Triosephosphate isomerase (tpiA) in Pseudomonas aeruginosa

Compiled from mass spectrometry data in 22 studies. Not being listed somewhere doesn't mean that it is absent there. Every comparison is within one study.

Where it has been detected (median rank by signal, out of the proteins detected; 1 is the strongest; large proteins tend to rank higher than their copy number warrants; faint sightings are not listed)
* pellicle biofilm; no. 100 of 1800 (1 study)
* cultured cells; no. 610 of 2700 (19 studies, middle half 440 to 880)
* intracellular in epithelial cells (Pseudomonas aeruginosa with Homo sapiens); no. 800 of 4200 (1 study)
* cultured cells (Pseudomonas aeruginosa with Pseudomonas phage phiKZ); no. 700 of 3000 (2 studies, 690 to 710)
* cultured cells (Pseudomonas aeruginosa with Pseudomonas phage WCHPA-P1); no. 1500 of 3400 (1 study)

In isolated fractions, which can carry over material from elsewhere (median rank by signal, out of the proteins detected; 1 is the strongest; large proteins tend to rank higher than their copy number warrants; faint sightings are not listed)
* cultured cells, soluble fraction; no. 260 of 2200 (1 study)

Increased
* oxaborole-resistant mutant 5 vs wild type [Pseudomonas aeruginosa cultured in LB medium to early stationary phase]: 1.9x (n=4)
* oxaborole-resistant mutant 7 vs wild type [Pseudomonas aeruginosa cultured in LB medium to early stationary phase]: 1.8x (n=4)
* oxaborole-resistant mutant 10 vs wild type [Pseudomonas aeruginosa cultured in LB medium to early stationary phase]: 1.8x (n=4)
* oxaborole-resistant mutant 11 vs wild type [Pseudomonas aeruginosa cultured in LB medium to early stationary phase]: 2x (n=4)
* nutrient-replete growth vs 48 h nitrogen starvation [Pseudomonas aeruginosa UCBPP-PA14 cells in MOPS minimal medium]: 2.2x (n=4)

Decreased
* carbenicillin (4 h) vs untreated 4 h control [Pseudomonas aeruginosa clinical isolate LESB58 grown in cation-adjusted Mueller-Hinton broth]: 1.8x (n=4)